**ercc1 – Uncharacterized protein, Xenopus laevis**

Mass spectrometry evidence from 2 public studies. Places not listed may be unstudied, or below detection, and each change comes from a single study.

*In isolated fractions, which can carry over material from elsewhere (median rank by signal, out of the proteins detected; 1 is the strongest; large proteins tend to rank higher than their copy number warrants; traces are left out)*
- egg extract, chromatin; no. 240 of 1200 (1 study)

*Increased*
- UV-C irradiated DNA vs untreated DNA — sperm chromatin re-isolated from Xenopus laevis egg extract — 5-fold (n=4)
- UV-C (2000 J/m2) treated vs untreated sperm chromatin, both in mock-depleted extract — chromatin-bound proteins from sperm chromatin incubated in Xenopus laevis egg extract — 2.4-fold (n=4)

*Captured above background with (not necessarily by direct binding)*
- SCAI-N antibody pull-down vs control IgG — antibody pull-downs from Xenopus laevis egg extract — quantified only in SCAI-N (n=4)
- SCAI-C antibody pull-down vs control IgG — antibody pull-downs from Xenopus laevis egg extract — quantified only in SCAI-C (n=4)